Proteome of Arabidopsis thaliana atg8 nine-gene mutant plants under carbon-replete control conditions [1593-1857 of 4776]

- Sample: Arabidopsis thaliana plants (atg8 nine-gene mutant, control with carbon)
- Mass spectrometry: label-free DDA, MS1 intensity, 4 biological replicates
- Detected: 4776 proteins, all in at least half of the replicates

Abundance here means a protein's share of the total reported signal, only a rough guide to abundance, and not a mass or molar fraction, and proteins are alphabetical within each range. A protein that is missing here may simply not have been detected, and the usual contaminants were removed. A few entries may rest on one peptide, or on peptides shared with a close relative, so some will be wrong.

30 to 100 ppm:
Gene	Accession	Description
4CL1	Q42524	4-coumarate--CoA ligase 1
4CLL5	Q84P21	Peroxisomal OPC-8:0-CoA ligase 1
4CLL9	Q84P23	4-coumarate--CoA ligase-like 9
AAE1	F4HUK6	Butanoate--CoA ligase AAE1
AAE5	Q9FFE6	Probable acyl-activating enzyme 5, peroxisomal
AATP2	P92935	ADP,ATP carrier protein 2, chloroplastic
ACT2	Q96292	Actin-2
AGAL3	Q8VXZ7	Alpha-galactosidase 3
AHASS2	Q9FFF4	Acetolactate synthase small subunit 2, chloroplastic
AIG2C	Q9MBH1	Protein AIG2 C
AKR4C10	Q84TF0	Aldo-keto reductase family 4 member C10
AMI1	Q9FR37	Amidase 1
AP4M	Q9SB50	AP-4 complex subunit mu
APK1	Q43295	Adenylyl-sulfate kinase 1, chloroplastic
At1g02150	Q8LPS6	Pentatricopeptide repeat-containing protein At1g02150
At1g08110	Q8H0V3	Lactoylglutathione lyase
At1g17220	Q9SHI1	Translation initiation factor IF-2, chloroplastic
At1g25520	Q9C6M1	GDT1-like protein 4
At1g28350	F4HWL4	Tyrosine--tRNA ligase 2, cytoplasmic
At1g31730	Q8L7A9	AP-4 complex subunit epsilon
At1g43560	Q8L7S9	Thioredoxin Y2, chloroplastic
At1g50920	Q9C6I8	Nucleolar GTP-binding protein 1
At1g51650	Q96253	ATP synthase subunit epsilon, mitochondrial
At1g52360	Q9C827	Coatomer subunit beta'-2
At1g52670	AT1G52670	biotin/lipoyl attachment domain containing 2, BCCP-Like Protein 1
At1g55890	Q9LG23	Small ribosomal subunit protein mS78 (rPPR3a)
At1g63290	AT1G63290	Ribulose-phosphate 3-epimerase
At1g64710	Q8VZ49	Alcohol dehydrogenase-like 4
At1g70190	AT1G70190	F20P5.9 protein
At1g77550	AT1G77550	At1g77550
At1g77710	Q9CA23	Ubiquitin-fold modifier 1
At1g79010	Q42599	NADH dehydrogenase [ubiquinone] iron-sulfur protein 8-A, mitochondrial
At2g02050	Q9SKC9	NADH dehydrogenase [ubiquinone] 1 beta subcomplex subunit 7
At2g03420	AT2G03420	Uncharacterized protein At2g03420
At2g14880	AT2G14880	DM2 domain-containing protein
At2g18110	Q9SI20	Elongation factor 1-delta 2
At2g21270	AT2G21270	ubiquitin fusion degradation 1
At2g22400	AT2G22400	Uncharacterized protein At2g22400
At2g25310	AT2G25310	ER membrane protein complex subunit-like protein (DUF2012)
At2g28720	Q9SI96	Histone H2B.3
At2g33255	Q8RYE9	Haloacid dehalogenase-like hydrolase domain-containing protein At2g33255
At2g33590	AT2G33590	CCR(Cinnamoyl coA:NADP oxidoreductase)-like 1
At2g34040	AT2G34040	Apoptosis inhibitory protein 5 (API5)
At2g37500	Q9ZUR7	Arginine biosynthesis bifunctional protein ArgJ, chloroplastic
At2g42690	Q9SJI7	Phospholipase A1-IIdelta
At2g43945	AT2G43945	Cysteine sulfinate desulfinase/cysteine desulfurase and related enzymes
At2g44310	AT2G44310	(thale cress) hypothetical protein
At2g44920	O22160	Thylakoid lumenal 15 kDa protein 1, chloroplastic
At2g45300	P05466	3-phosphoshikimate 1-carboxyvinyltransferase, chloroplastic
At2g45990	AT2G45990	Ribosomal RNA small subunit methyltransferase G
At3g07230	AT3G07230	Wound-induced basic protein
AT3G07480.1	AT3G07480.1	mitochondrial complex I ferredoxin
AT3G12670.1	AT3G12670.1	CTP synthase 2, embryo defective 2742
At3g22980	AT3G22980	Elongation factor-like 1
AT3G23570.2	AT3G23570.2	
At3g29375	AT3G29375	XH domain-containing protein
At3g44330	AT3G44330	Nicalin
At3g47110	Q9SD62	Putative receptor-like protein kinase At3g47110
At3g48810	Q9M302	Pentatricopeptide repeat-containing protein At3g48810
At3g51140	AT3G51140	DnaJ (DUF3353)
At3g56130	AT3G56130	biotin/lipoyl attachment domain containing 1, BCCP-Like Protein 3
AT3G61990.1	AT3G61990.1	O-MTase family 3 protein
At4g01897	AT4G01897	At4g01897
At4g09520	AT4G09520	Uncharacterized protein AT4g09520
At4g13720	Q8L968	Inosine triphosphate pyrophosphatase
At4g20440	AT4G20440	small nuclear ribonucleoprotein associated protein B
At4g30310	AT4G30310	FGGY carbohydrate kinase domain-containing protein
At4g30990	AT4G30990	ARM repeat superfamily protein
At4g33640	Q8LBN7	Costars family protein At4g33640
At4g37210	AT4G37210	NUCLEAR AUTOANTIGENIC SPERM PROTEIN
At5g01650	AT5G01650	MIF/D-DT-like 2
At5g02050	AT5G02050	At5g02050
At5g10160	AT5G10160	3-hydroxyacyl-[acyl-carrier-protein] dehydratase
At5g10830	AT5G10830	(thale cress) hypothetical protein
At5g11340	AT5G11340	N-terminal acetyltransferase 50
At5g11810	AT5G11810	Uncharacterized protein
At5g13560	AT5G13560	At5g13560
AT5G14030.1	AT5G14030.1	
At5g20060	AT5G20060	Alpha/beta-Hydrolases superfamily protein
At5g20400	AT5G20400	(thale cress) hypothetical protein
At5g24490	AT5G24490	30S ribosomal protein
At5g39590	AT5G39590	oxidation resistance 5
At5g47890	Q9FIJ2	NADH dehydrogenase [ubiquinone] 1 alpha subcomplex subunit 2
At5g51830	Q9FLH8	Probable fructokinase-7
At5g54750	AT5G54750	Trafficking protein particle complex subunit
At5g64030	Q8L7V3	Probable methyltransferase PMT26
At5g64130	AT5G64130	(thale cress) hypothetical protein
BAM3	O23553	Beta-amylase 3, chloroplastic
BGLU30	Q9M1C9	Beta-glucosidase 30
BGLU42	Q9FIW4	Beta-glucosidase 42
BIG3	Q9LPC5	Brefeldin A-inhibited guanine nucleotide-exchange protein 3
BOB1	Q9LV09	Protein BOBBER 1
BOU	Q93XM7	Mitochondrial carnitine/acylcarnitine carrier-like protein
BRO1	F4HXZ1	Vacuolar-sorting protein BRO1
BRR2A	Q9SYP1	DExH-box ATP-dependent RNA helicase DExH12
BSL1	Q8L7U5	Serine/threonine-protein phosphatase BSL1
BXL6	Q9LXA8	Probable beta-D-xylosidase 6
CBSCBS2	Q9CAR3	SNF1-related protein kinase regulatory subunit gamma-1-like
CBSX2	Q9C5D0	CBS domain-containing protein CBSX2, chloroplastic
CCD1	O65572	Carotenoid 9,10(9',10')-cleavage dioxygenase 1
CDKA-1	P24100	Cyclin-dependent kinase A-1
CHI1	P41088	Chalcone--flavanone isomerase 1
CLPP2	Q9FN42	ATP-dependent Clp protease proteolytic subunit 2, mitochondrial
COX5B-2	Q9SSB8	Cytochrome c oxidase subunit 5b-2, mitochondrial
CP31B	Q9FGS0	RNA-binding protein CP31B, chloroplastic
CPK3	Q42479	Calcium-dependent protein kinase 3
CPN10-1	Q9M1C2	10 kDa chaperonin 1, chloroplastic
CRD1	Q9M591	Magnesium-protoporphyrin IX monomethyl ester [oxidative] cyclase, chloroplastic
CRY2	Q96524	Cryptochrome-2
CSE	Q9C942	Caffeoylshikimate esterase
CSN1	P45432	COP9 signalosome complex subunit 1
CSN2	Q8W207	COP9 signalosome complex subunit 2
CYP19-4	Q8LDP4	Peptidyl-prolyl cis-trans isomerase CYP19-4
CYP28	O65220	Peptidyl-prolyl cis-trans isomerase CYP28, chloroplastic
CYP83B1	O65782	Cytochrome P450 83B1
CYSD2	Q9SXS7	Bifunctional L-3-cyanoalanine synthase/cysteine synthase D2
CYTB5-D	Q9ZWT2	Cytochrome B5 isoform D
DAAT	Q8L493	D-amino-acid transaminase, chloroplastic
DEGP11	Q9LK71	Putative protease Do-like 11, mitochondrial
DJ1E	Q9ZV19	DJ-1 protein homolog E
DLD	Q94AX4	D-lactate dehydrogenase [cytochrome], mitochondrial
DRP1C	Q8LF21	Phragmoplastin DRP1C
ECH2	Q8VYI3	Enoyl-CoA hydratase 2, peroxisomal
ECT2	Q9LJE5	YTH domain-containing protein ECT2
EIF(ISO)4E	O04663	Eukaryotic translation initiation factor isoform 4E
EIF4B3	Q9SZP8	Eukaryotic translation initiation factor 4B3
FAH	Q8RW90	Fumarylacetoacetase
FAP3	Q9C8L2	Fatty-acid-binding protein 3, chloroplastic
FIM5	Q9FKI0	Fimbrin-5
FLA13	Q9FFH6	Fasciclin-like arabinogalactan protein 13
FLS5	Q9FFQ4	Probable flavonol synthase 5
FSD2	Q9LU64	Superoxide dismutase [Fe] 2, chloroplastic
FSD3	Q9FMX0	Superoxide dismutase [Fe] 3, chloroplastic
FTRC	Q9SJ89	Ferredoxin-thioredoxin reductase catalytic chain, chloroplastic
G6PD1	Q43727	Glucose-6-phosphate 1-dehydrogenase 1, chloroplastic
GATA	Q9LI77	Glutamyl-tRNA(Gln) amidotransferase subunit A, chloroplastic/mitochondrial
GC6	B0F9L4	Golgin candidate 6
GDPDL3	Q9SZ11	Glycerophosphodiester phosphodiesterase GDPDL3
GET3A	Q949M9	ATPase GET3A
GGH2	O65355	Gamma-glutamyl hydrolase 2
GH3.15	Q8GZ29	Indole-3-acetic acid-amido synthetase GH3.15
GH3.17	Q9FZ87	Indole-3-acetic acid-amido synthetase GH3.17
GLCAK1	Q93ZC9	Glucuronokinase 1
GLTP1	O22797	Glycolipid transfer protein 1
GPP2	Q8VZP1	(DL)-glycerol-3-phosphatase 2
GPX8	Q8LBU2	Probable glutathione peroxidase 8
GSTU8	Q9SR36	Glutathione S-transferase U8
GYRBM	Q94BZ7	DNA gyrase subunit B, mitochondrial
HAC1	Q8RUD6	Protein HIGH ARSENIC CONTENT 1, mitochondrial
HEXO1	A7WM73	Beta-hexosaminidase 1
HIRD11	Q9SLJ2	Dehydrin HIRD11
HISN2	O82768	Histidine biosynthesis bifunctional protein hisIE, chloroplastic
HO1	O48782	Heme oxygenase 1, chloroplastic
HPD	P93836	4-hydroxyphenylpyruvate dioxygenase
HSP70-4	Q9LHA8	Heat shock 70 kDa protein 4
HST	Q9FI78	Shikimate O-hydroxycinnamoyltransferase
I-2	Q9LTK0	Protein phosphatase inhibitor 2
IDH2	P93032	Isocitrate dehydrogenase [NAD] regulatory subunit 2, mitochondrial
IDH6	Q8LG77	Isocitrate dehydrogenase [NAD] catalytic subunit 6, mitochondrial
ILL4	O04373	IAA-amino acid hydrolase ILR1-like 4
IMPL1	Q94F00	Phosphatase IMPL1, chloroplastic
IVD	Q9SWG0	Isovaleryl-CoA dehydrogenase, mitochondrial
JAL41	Q9FGC5	Jacalin-related lectin 41
KCR1	Q8L9C4	Very-long-chain 3-oxoacyl-CoA reductase 1
LHCB2.4	Q9XF87	Chlorophyll a-b binding protein 2.4, chloroplastic
LON1	P93655	Lon protease homolog 1, mitochondrial
LPA3	Q8H0W0	Protein LPA3
LSM2	Q1H595	Sm-like protein LSM2
LSM6B	O22823	Sm-like protein LSM36B
LYSA1	Q949X7	Diaminopimelate decarboxylase 1, chloroplastic
MDC12.19	Q6GKV1	Protein GET4
MEFG2	F4IW10	Elongation factor G-2, mitochondrial
MIC60	Q9ASV5	MICOS complex subunit MIC60, mitochondrial
MKK2	Q9S7U9	Mitogen-activated protein kinase kinase 2
MPK6	Q39026	Mitogen-activated protein kinase 6
MSBP2	Q9M2Z4	Membrane steroid-binding protein 2
NAP1;3	Q94K07	Nucleosome assembly protein 1;3
NBR1	Q9SB64	Protein NBR1 homolog
NFD3	Q8VZT8	Small ribosomal subunit protein uS11m
NUCL1	Q9FVQ1	Nucleolin 1
OEP161	Q9ZV24	Outer envelope pore protein 16-1, chloroplastic
OPR3	Q9FUP0	12-oxophytodienoate reductase 3
PAE2	Q42134	Proteasome subunit alpha type-5-B
PAL2	P45724	Phenylalanine ammonia-lyase 2
PAO5	Q9SU79	Probable polyamine oxidase 5
PAP2	Q9LMG7	Probable inactive purple acid phosphatase 2
PAP6	Q9LW57	Plastid-lipid-associated protein 6, chloroplastic
PCMP-E24	Q4V389	Pentatricopeptide repeat-containing protein At1g22830
PCMP-H28	A8MQA3	Pentatricopeptide repeat-containing protein At4g21065
PCMP-H33	O82380	Pentatricopeptide repeat-containing protein At2g29760, chloroplastic
PDC1	O82647	Pyruvate decarboxylase 1
PDIL5-2	Q94F09	Protein disulfide-isomerase 5-2
PDX11	O80448	Pyridoxal 5'-phosphate synthase subunit PDX1.1
PETE	P11490	Plastocyanin minor isoform, chloroplastic
PFD5	P57742	Prefoldin subunit 5
PIP1-1	P61837	Aquaporin PIP1-1
PMRT15	Q8GWT4	Protein arginine N-methyltransferase 1.5
PP2AB1	Q38821	Serine/threonine protein phosphatase 2A 55 kDa regulatory subunit B alpha isoform
PPD5	P82715	PsbP domain-containing protein 5, chloroplastic
PRFB1	Q9LVY0	Peptide chain release factor PrfB1, chloroplastic
PRMT10	Q9MAT5	Protein arginine N-methyltransferase PRMT10
PRMT11	Q9SU94	Protein arginine N-methyltransferase 1.1
PRMT13	Q84W92	Probable histone-arginine methyltransferase 1.3
PRXIID	O22711	Peroxiredoxin-2D
PRXQ	Q9LU86	Peroxiredoxin Q, chloroplastic
PSAE1	Q9S831	Photosystem I reaction center subunit IV A, chloroplastic
PSAE2	Q9S714	Photosystem I reaction center subunit IV B, chloroplastic
PSAG	Q9S7N7	Photosystem I reaction center subunit V, chloroplastic
psbE	P56779	Cytochrome b559 subunit alpha
psbH	P56780	Photosystem II reaction center protein H
PSBS	Q9XF91	Photosystem II 22 kDa protein, chloroplastic
PTAC16	Q9STF2	Protein PLASTID TRANSCRIPTIONALLY ACTIVE 16, chloroplastic
PUB1	Q9LF41	Probable ubiquitin conjugation factor E4
PUR2	P52420	Phosphoribosylamine--glycine ligase, chloroplastic
PYD3	Q8H183	Beta-ureidopropionase
RCCR	Q8LDU4	Red chlorophyll catabolite reductase, chloroplastic
RD19A	P43296	Cysteine protease RD19A
RER4	Q94CJ5	Protein RETICULATA-RELATED 4, chloroplastic
RGTA1	Q8VYB7	Geranylgeranyl transferase type-2 subunit alpha 1
RH22	Q944S1	DEAD-box ATP-dependent RNA helicase 22
RHD3	P93042	Protein ROOT HAIR DEFECTIVE 3
RIBA1	P47924	Bifunctional riboflavin biosynthesis protein RIBA 1, chloroplastic
RPL13AD	Q9FKC0	Large ribosomal subunit protein uL13w
rpl22	P56795	Large ribosomal subunit protein uL22c
rpl32	P61847	Large ribosomal subunit protein bL32c
RPL34	Q9LP37	Large ribosomal subunit protein bL34c
RPL34C	Q9LJW6	Large ribosomal subunit protein eL34x
RPN13	O48726	26S proteasome regulatory subunit RPN13
RPN1B	Q6XJG8	26S proteasome non-ATPase regulatory subunit 2 homolog B
rps12-A	P62126	Small ribosomal subunit protein uS12cz/uS12cy
RPS13B	P59224	Small ribosomal subunit protein uS15y
RPS31	O80439	Small ribosomal subunit protein bTHXc
RPT6B	Q94BQ2	26S proteasome regulatory subunit 8 homolog B
RTNLB1	Q9SUR3	Reticulon-like protein B1
RUB1	Q9SHE7	Ubiquitin-NEDD8-like protein RUB1
SAD2	F4IRR2	Importin beta-like SAD2
SDC	Q9MA74	Serine decarboxylase
SDR1	Q9M2E2	(+)-neomenthol dehydrogenase
SG1	Q9LS48	protein SLOW GREEN 1, chloroplastic
SNF4	Q944A6	Sucrose nonfermenting 4-like protein
SOT17	Q9FZ80	Cytosolic sulfotransferase 17
SPPA	Q9C9C0	Serine protease SPPA, chloroplastic
SPR1	Q9SJW3	Protein SPIRAL1
SRK2D	Q39192	Serine/threonine-protein kinase SRK2D
SS1	Q9FNF2	Starch synthase 1, chloroplastic/amyloplastic
TFCA	O04350	Tubulin-folding cofactor A
THA2	Q9FPH3	Probable low-specificity L-threonine aldolase 2
THF1	Q9SKT0	Protein THYLAKOID FORMATION 1, chloroplastic
TIF3D1	P56820	Eukaryotic translation initiation factor 3 subunit D
TIL	Q9FGT8	Temperature-induced lipocalin-1
TOPP2	P48482	Serine/threonine-protein phosphatase PP1 isozyme 2
TPS9	Q9LRA7	Probable alpha,alpha-trehalose-phosphate synthase [UDP-forming] 9
UBP1C	Q9LJH8	Oligouridylate-binding protein 1C
UCRY	Q94K78	Cytochrome b-c1 complex subunit 10, mitochondrial
UGT71B7	Q9LSY5	UDP-glycosyltransferase 71B7
UKL4	O65583	Uridine kinase-like protein 4
UXS4	Q8S8T4	UDP-glucuronic acid decarboxylase 4
VHA-B2	Q9SZN1	V-type proton ATPase subunit B2
VHA-F	Q9ZQX4	V-type proton ATPase subunit F
VPS26A	Q9FJD0	Vacuolar protein sorting-associated protein 26A
VSR4	Q56ZQ3	Vacuolar-sorting receptor 4
WHY3	Q66GR6	Single-stranded DNA-binding protein WHY3, chloroplastic
WPP2	Q9C500	WPP domain-containing protein 2
XDH1	Q8GUQ8	Xanthine dehydrogenase 1
XTH4	Q39099	Xyloglucan endotransglucosylase/hydrolase protein 4